# Thymus proteome of male mice across diet-induced obesity and weight loss [1-211 of 7821]

Whole thymus was taken from male mice made obese on a high-calorie diet and at later points after weight loss, lysed in detergent and measured by data-independent acquisition mass spectrometry. The thymus is where T cells mature; all diet and timepoint groups are pooled here.

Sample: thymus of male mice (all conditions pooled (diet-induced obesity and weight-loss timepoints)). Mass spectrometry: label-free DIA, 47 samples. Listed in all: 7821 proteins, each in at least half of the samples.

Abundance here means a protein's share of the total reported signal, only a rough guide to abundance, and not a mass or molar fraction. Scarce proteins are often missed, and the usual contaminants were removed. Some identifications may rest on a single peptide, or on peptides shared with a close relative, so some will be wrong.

1. H4c1 – Histone H4 [P62806]	5.1%
2. H2ac4/H2ac6/H2ac7/… – Histone H2A type 1-B [C0HKE1]	4.8%
3. H2bc7/H2bc12 – Histone H2B type 1-F/J/L [P10853]	3.9%
4. Hbb-b2 – Hemoglobin subunit beta-2 [P02089]	3.1%
5. H3-5/H3-3a – Histone H3.3C [P02301]	2.9%
6. H1-3 – Histone H1.3 [P43277]	2.2%
7. Actg1 – Actin, cytoplasmic 2 [P63260]	1.6%
8. Hba – Hemoglobin subunit alpha [P01942]	1.5%
9. H1-5 – Histone H1.5 [P43276]	1.4%
10. Ppia – Peptidyl-prolyl cis-trans isomerase A [P17742]	1.1%
11. H1-4 – Histone H1.4 [P43274]	0.99%
12. Ubb/Ubc/Rps27a/… – Polyubiquitin-B [P0CG49]	0.91%
13. Alb – Albumin [P07724]	0.9%
14. Gapdh – Glyceraldehyde-3-phosphate dehydrogenase [P16858]	0.62%
15. H1-1 – Histone H1.1 [P43275]	0.61%
16. Tuba1c – Tubulin alpha-1C chain [P68373]	0.59%
17. Pfn1 – Profilin-1 [P62962]	0.58%
18. Hbb-b1 – Hemoglobin subunit beta-1 [P02088]	0.5%
19. Krt8 – Keratin, type II cytoskeletal 8 [P11679]	0.43%
20. H1-2 – Histone H1.2 [P15864]	0.43%
21. Tubb4b – Tubulin beta-4B chain [P68372]	0.4%
22. Eef1a1 – Elongation factor 1-alpha 1 [P10126]	0.35%
23. Cfl1 – Cofilin-1 [P18760]	0.34%
24. Hspa8 – Heat shock cognate 71 kDa protein [P63017]	0.33%
25. Slc25a5 – ADP/ATP translocase 2 [P51881]	0.32%
26. Krt18 – Keratin, type I cytoskeletal 18 [P05784]	0.31%
27. Hmgb1 – High mobility group protein B1 [P63158]	0.31%
28. Ldha – L-lactate dehydrogenase A chain [P06151]	0.3%
29. Ywhag – 14-3-3 protein gamma [P61982]	0.3%
30. Pkm – Pyruvate kinase PKM [P52480]	0.3%
31. Hsp90ab1 – Heat shock protein HSP 90-beta [P11499]	0.29%
32. Thy1 – Thy-1 membrane glycoprotein [P01831]	0.28%
33. Fabp4 – Fatty acid-binding protein, adipocyte [P04117]	0.27%
34. Vim – Vimentin [P20152]	0.26%
35. Coro1a – Coronin-1A [O89053]	0.25%
36. Tubb4a – Tubulin beta-4A chain [Q9D6F9]	0.25%
37. Tubb5 – Tubulin beta-5 chain [P99024]	0.25%
38. Rdx – Radixin [P26043]	0.23%
39. Ncl – Nucleolin [P09405]	0.23%
40. Hmgb2 – High mobility group protein B2 [P30681]	0.23%
41. Atp5f1a – ATP synthase F(1) complex subunit alpha, mitochondrial [Q03265]	0.23%
42. Tpm3 – Tropomyosin alpha-3 chain [P21107]	0.23%
43. Ca3 – Carbonic anhydrase 3 [P16015]	0.22%
44. Atp5f1b – ATP synthase F(1) complex catalytic subunit beta, mitochondrial [P56480]	0.22%
45. Hnrnpa2b1 – Heterogeneous nuclear ribonucleoproteins A2/B1 [O88569]	0.21%
46. Eno1 – Alpha-enolase [P17182]	0.21%
47. Ptma – Prothymosin alpha [P26350]	0.21%
48. Psap – Prosaposin [Q61207]	0.21%
49. Hnrnpu – Heterogeneous nuclear ribonucleoprotein U [Q8VEK3]	0.21%
50. Cstb – Cystatin-B [Q62426]	0.2%
51. H2az1/H2az2 – Histone H2A.Z [P0C0S6]	0.2%
52. Ywhaz – 14-3-3 protein zeta/delta [P63101]	0.2%
53. Krt19 – Keratin, type I cytoskeletal 19 [P19001]	0.19%
54. Hnrnpk – Heterogeneous nuclear ribonucleoprotein K [P61979]	0.18%
55. Ckm – Creatine kinase M-type [P07310]	0.18%
56. Aldoa – Fructose-bisphosphate aldolase A [P05064]	0.17%
57. Anxa5 – Annexin A5 [P48036]	0.17%
58. Hnrnph1 – Heterogeneous nuclear ribonucleoprotein H [O35737]	0.17%
59. Tubb2b – Tubulin beta-2B chain [Q9CWF2]	0.17%
60. Mdh1 – Malate dehydrogenase, cytoplasmic [P14152]	0.17%
61. Eef2 – Elongation factor 2 [P58252]	0.16%
62. Pgk1 – Phosphoglycerate kinase 1 [P09411]	0.16%
63. Stmn1 – Stathmin [P54227]	0.16%
64. Mdh2 – Malate dehydrogenase, mitochondrial [P08249]	0.16%
65. Sod1 – Superoxide dismutase [Cu-Zn] [P08228]	0.15%
66. Hnrnpa3 – Heterogeneous nuclear ribonucleoprotein A3 [Q8BG05]	0.15%
67. Srsf3 – Serine/arginine-rich splicing factor 3 [P84104]	0.15%
68. Calm1/Calm2/Calm3 – Calmodulin-1 [P0DP26]	0.15%
69. Lmnb1 – Lamin-B1 [P14733]	0.15%
70. Ran – GTP-binding nuclear protein Ran [P62827]	0.14%
71. Rpap2 – Putative RNA polymerase II subunit B1 CTD phosphatase Rpap2 [Q8VC34]	0.14%
72. Cs – Citrate synthase, mitochondrial [Q9CZU6]	0.14%
73. Rpsa – Small ribosomal subunit protein uS2 [P14206]	0.14%
74. Clic1 – Chloride intracellular channel protein 1 [Q9Z1Q5]	0.14%
75. Vcp – Transitional endoplasmic reticulum ATPase [Q01853]	0.13%
76. Ddx39b – Spliceosome RNA helicase Ddx39b [Q9Z1N5]	0.13%
77. Eif4a1 – Eukaryotic initiation factor 4A-I [P60843]	0.13%
78. Rpl6 – Large ribosomal subunit protein eL6 [P47911]	0.13%
79. Rps3 – Small ribosomal subunit protein uS3 [P62908]	0.13%
80. Myl6 – Myosin light polypeptide 6 [Q60605]	0.13%
81. Fabp5 – Fatty acid-binding protein 5 [Q05816]	0.13%
82. Gpd1 – Glycerol-3-phosphate dehydrogenase [NAD(+)], cytoplasmic [P13707]	0.13%
83. Rps18 – Small ribosomal subunit protein uS13 [P62270]	0.13%
84. Arhgdia – Rho GDP-dissociation inhibitor 1 [Q99PT1]	0.13%
85. Acaa2 – 3-ketoacyl-CoA thiolase, mitochondrial [Q8BWT1]	0.13%
86. Anxa2 – Annexin A2 [P07356]	0.13%
87. Fus – RNA-binding protein FUS [P56959]	0.13%
88. Sp110 – Sp110 nuclear body protein [Q8BVK9]	0.13%
89. Aco2 – Aconitate hydratase, mitochondrial [Q99KI0]	0.13%
90. Rack1 – Small ribosomal subunit protein RACK1 [P68040]	0.12%
91. Myh9 – Myosin-9 [Q8VDD5]	0.12%
92. Rps13 – Small ribosomal subunit protein uS15 [P62301]	0.12%
93. Rpl15 – Large ribosomal subunit protein eL15 [Q9CZM2]	0.12%
94. Rpl7 – Large ribosomal subunit protein uL30 [P14148]	0.12%
95. Pdia3 – Protein disulfide-isomerase A3 [P27773]	0.12%
96. Fasn – Fatty acid synthase [P19096]	0.11%
97. Rps16 – Small ribosomal subunit protein uS9 [P14131]	0.11%
98. Mb – Myoglobin [P04247]	0.11%
99. Slc25a3 – Solute carrier family 25 member 3 [Q8VEM8]	0.11%
100. Rps25 – Small ribosomal subunit protein eS25 [P62852]	0.11%
101. Plac8 – Placenta-specific gene 8 protein [Q9JI48]	0.11%
102. Prdx1 – Peroxiredoxin-1 [P35700]	0.11%
103. Msn – Moesin [P26041]	0.11%
104. Rplp2 – Large ribosomal subunit protein P2 [P99027]	0.11%
105. Rps4x – Small ribosomal subunit protein eS4 [P62702]	0.11%
106. Srsf7 – Serine/arginine-rich splicing factor 7 [Q8BL97]	0.11%
107. Rps2 – Small ribosomal subunit protein uS5 [P25444]	0.11%
108. Nme2 – Nucleoside diphosphate kinase B [Q01768]	0.1%
109. Macroh2a1 – Core histone macro-H2A.1 [Q9QZQ8]	0.1%
110. Ywhae – 14-3-3 protein epsilon [P62259]	0.1%
111. Rpl22 – Large ribosomal subunit protein eL22 [P67984]	0.1%
112. Lcp1 – Plastin-2 [Q61233]	0.1%
113. Hadhb – Trifunctional enzyme subunit beta, mitochondrial [Q99JY0]	0.1%
114. Hspe1 – 10 kDa heat shock protein, mitochondrial [Q64433]	0.1%
115. Pvalb – Parvalbumin alpha [P32848]	0.1%
116. Rpl13 – Large ribosomal subunit protein eL13 [P47963]	0.1%
117. Pcbp1 – Poly(rC)-binding protein 1 [P60335]	0.1%
118. Rpl7a – Large ribosomal subunit protein eL8 [P12970]	0.098%
119. Rps9 – Small ribosomal subunit protein uS4 [Q6ZWN5]	0.097%
120. Etfb – Electron transfer flavoprotein subunit beta [Q9DCW4]	0.096%
121. Tpi1 – Triosephosphate isomerase [P17751]	0.096%
122. Capza1 – F-actin-capping protein subunit alpha-1 [P47753]	0.096%
123. Hnrnpa1 – Heterogeneous nuclear ribonucleoprotein A1 [P49312]	0.096%
124. Rps8 – Small ribosomal subunit protein eS8 [P62242]	0.095%
125. Npm1 – Nucleophosmin [Q61937]	0.095%
126. Rpl27 – Large ribosomal subunit protein eL27 [P61358]	0.095%
127. Rpl4 – Large ribosomal subunit protein uL4 [Q9D8E6]	0.094%
128. Cox4i1 – Cytochrome c oxidase subunit 4 isoform 1, mitochondrial [P19783]	0.094%
129. Col1a2 – Collagen alpha-2(I) chain [Q01149]	0.093%
130. Ywhaq – 14-3-3 protein theta [P68254]	0.092%
131. Pls3 – Plastin-3 [Q99K51]	0.092%
132. Cycs – Cytochrome c, somatic [P62897]	0.091%
133. Prdx6 – Peroxiredoxin-6 [O08709]	0.091%
134. Tkt – Transketolase [P40142]	0.091%
135. Anp32a – Acidic leucine-rich nuclear phosphoprotein 32 family member A [O35381]	0.09%
136. Rpl18 – Large ribosomal subunit protein eL18 [P35980]	0.09%
137. Satb1 – DNA-binding protein SATB1 [Q60611]	0.089%
138. Ywhah – 14-3-3 protein eta [P68510]	0.089%
139. Eif5a – Eukaryotic translation initiation factor 5A-1 [P63242]	0.087%
140. Slc25a4 – ADP/ATP translocase 1 [P48962]	0.086%
141. Serpina1b – Alpha-1-antitrypsin 1-2 [P22599]	0.086%
142. Rps28 – Small ribosomal subunit protein eS28 [P62858]	0.085%
143. Sh3bgrl3 – SH3 domain-binding glutamic acid-rich-like protein 3 [Q91VW3]	0.084%
144. Pabpc1 – Polyadenylate-binding protein 1 [P29341]	0.084%
145. Ddx5 – Probable ATP-dependent RNA helicase DDX5 [Q61656]	0.084%
146. Rps6 – Small ribosomal subunit protein eS6 [P62754]	0.083%
147. Vdac1 – Non-selective voltage-gated ion channel VDAC1 [Q60932]	0.082%
148. Hnrnpab – Heterogeneous nuclear ribonucleoprotein A/B [Q99020]	0.082%
149. Srsf1 – Serine/arginine-rich splicing factor 1 [Q6PDM2]	0.082%
150. Hsp90aa1 – Heat shock protein HSP 90-alpha [P07901]	0.082%
151. Arf1 – ADP-ribosylation factor 1 [P84078]	0.081%
152. Tmsb10 – Thymosin beta-10 [Q6ZWY8]	0.081%
153. Rps14 – Small ribosomal subunit protein uS11 [P62264]	0.081%
154. Cct8 – T-complex protein 1 subunit theta [P42932]	0.08%
155. Snrpd3 – Small nuclear ribonucleoprotein Sm D3 [P62320]	0.08%
156. Wdr1 – WD repeat-containing protein 1 [O88342]	0.079%
157. Gstp1 – Glutathione S-transferase P 1 [P19157]	0.079%
158. Rpl14 – Large ribosomal subunit protein eL14 [Q9CR57]	0.079%
159. Rab11b – Ras-related protein Rab-11B [P46638]	0.078%
160. Gnb2 – Guanine nucleotide-binding protein G(I)/G(S)/G(T) subunit beta-2 [P62880]	0.078%
161. Pgam2 – Phosphoglycerate mutase 2 [O70250]	0.078%
162. Acadm – Medium-chain specific acyl-CoA dehydrogenase, mitochondrial [P45952]	0.076%
163. Ptbp1 – Polypyrimidine tract-binding protein 1 [P17225]	0.076%
164. Hnrnpm – Heterogeneous nuclear ribonucleoprotein M [Q9D0E1]	0.076%
165. Hsp90b1 – Endoplasmin [P08113]	0.076%
166. Pcbp2 – Poly(rC)-binding protein 2 [Q61990]	0.075%
167. Actb – Actin, cytoplasmic 1 [P60710]	0.075%
168. Rps7 – Small ribosomal subunit protein eS7 [P62082]	0.075%
169. Prdx2 – Peroxiredoxin-2 [Q61171]	0.073%
170. Ywhab – 14-3-3 protein beta/alpha [Q9CQV8]	0.073%
171. Tf – Serotransferrin [Q921I1]	0.073%
172. Rpl26 – Large ribosomal subunit protein uL24 [P61255]	0.073%
173. Rps23 – Small ribosomal subunit protein uS12 [P62267]	0.072%
174. Hspd1 – 60 kDa heat shock protein, mitochondrial [P63038]	0.072%
175. Rpl24 – Large ribosomal subunit protein eL24 [Q8BP67]	0.072%
176. Myh10 – Myosin-10 [Q61879]	0.072%
177. Prdx5 – Peroxiredoxin-5, mitochondrial [P99029]	0.072%
178. H2-Ab1 – H-2 class II histocompatibility antigen, A beta chain [P14483]	0.072%
179. Pebp1 – Phosphatidylethanolamine-binding protein 1 [P70296]	0.072%
180. Rpl31 – Large ribosomal subunit protein eL31 [P62900]	0.072%
181. Pcna – Proliferating cell nuclear antigen [P17918]	0.071%
182. Myh11 – Myosin-11 [O08638]	0.071%
183. Lsp1 – Lymphocyte-specific protein 1 [P19973]	0.071%
184. Nono – Non-POU domain-containing octamer-binding protein [Q99K48]	0.071%
185. Cltc – Clathrin heavy chain 1 [Q68FD5]	0.071%
186. Hspa5 – Endoplasmic reticulum chaperone BiP [P20029]	0.071%
187. Hadha – Trifunctional enzyme subunit alpha, mitochondrial [Q8BMS1]	0.07%
188. Anxa6 – Annexin A6 [P14824]	0.07%
189. Phgdh – D-3-phosphoglycerate dehydrogenase [Q61753]	0.07%
190. Aldh2 – Aldehyde dehydrogenase, mitochondrial [P47738]	0.069%
191. Apoa1 – Apolipoprotein A-I [Q00623]	0.068%
192. Rpl35 – Large ribosomal subunit protein uL29 [Q6ZWV7]	0.068%
193. Hspa9 – Stress-70 protein, mitochondrial [P38647]	0.067%
194. Rap1a – Ras-related protein Rap-1A [P62835]	0.067%
195. Acadl – Long-chain specific acyl-CoA dehydrogenase, mitochondrial [P51174]	0.066%
196. Sumo3 – Small ubiquitin-related modifier 3 [Q9Z172]	0.066%
197. Hnrnpl – Heterogeneous nuclear ribonucleoprotein L [Q8R081]	0.066%
198. Ly6d – Lymphocyte antigen 6D [P35459]	0.066%
199. Rps15a – Small ribosomal subunit protein uS8 [P62245]	0.066%
200. Arpc4 – Actin-related protein 2/3 complex subunit 4 [P59999]	0.066%
201. Rpl12 – Large ribosomal subunit protein uL11 [P35979]	0.066%
202. Tardbp – TAR DNA-binding protein 43 [Q921F2]	0.066%
203. Mocs3 – Adenylyltransferase and sulfurtransferase MOCS3 [A2BDX3]	0.066%
204. Ctsd – Cathepsin D [P18242]	0.065%
205. Mtco2 – Cytochrome c oxidase subunit 2 [P00405]	0.064%
206. Uqcrc2 – Cytochrome b-c1 complex subunit 2, mitochondrial [Q9DB77]	0.064%
207. Pdia2 – Protein disulfide-isomerase A2 [D3Z6P0]	0.063%
208. Tmpo – Lamina-associated polypeptide 2, isoforms alpha/zeta [Q61033]	0.063%
209. Psme1 – Proteasome activator complex subunit 1 [P97371]	0.063%
210. Cox5b – Cytochrome c oxidase subunit 5B, mitochondrial [P19536]	0.063%
211. Rps19 – Small ribosomal subunit protein eS19 [Q9CZX8]	0.063%

Histones dominate, as expected for an organ packed with small, nucleus-rich thymocytes, and lymphocyte proteins such as Thy-1, coronin-1A and prothymosin alpha rank highly. Keratins 8 and 18 come from thymic epithelial cells, while adipocyte fatty acid-binding protein likely reflects fat around or within the gland.